== I1N7P3 (Ribulose-phosphate 3-epimerase), Glycine max ==

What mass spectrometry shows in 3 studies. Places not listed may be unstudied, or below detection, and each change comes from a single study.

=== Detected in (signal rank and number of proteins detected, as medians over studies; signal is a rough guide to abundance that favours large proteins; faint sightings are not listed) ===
seed	#930 of 3500 (1 study)
alternative protein food	#1400 of 4300 (1 study)
leaf	#2700 of 7200 (1 study)